## Akkermansia muciniphila rpsP (Small ribosomal subunit protein bS16)

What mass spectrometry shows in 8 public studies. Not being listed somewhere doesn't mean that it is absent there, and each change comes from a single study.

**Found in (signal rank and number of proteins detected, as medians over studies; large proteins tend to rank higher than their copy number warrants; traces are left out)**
  cultured cells | #170 of 1400 (6 studies, 86 to 800)
  feces (Mus musculus with Bacteroides caecimuris with Akkermansia muciniphila) | #1400 of 3900 (1 study)

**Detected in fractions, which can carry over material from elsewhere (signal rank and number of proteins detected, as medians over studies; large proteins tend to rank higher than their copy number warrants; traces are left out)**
  cultured cells, extracellular vesicles | #310 of 1400 (2 studies, 210 to 410)

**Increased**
  added Akkermansia muciniphila vs Bacteroides caecimuris alone, in control mice — feces of gnotobiotic mice colonized with Bacteroides caecimuris — quantified only in wild type, +Akkermansia (n=6)
  added Akkermansia muciniphila vs Bacteroides caecimuris alone, in Hsp60-deleted mice — feces of gnotobiotic mice colonized with Bacteroides caecimuris — quantified only in Hsp60 deletion, +Akkermansia (n=6)

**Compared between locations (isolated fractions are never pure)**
  extracellular vesicles vs EV-free supernatant — secreted fractions of Akkermansia muciniphila culture medium — 4.1-fold higher (n=3)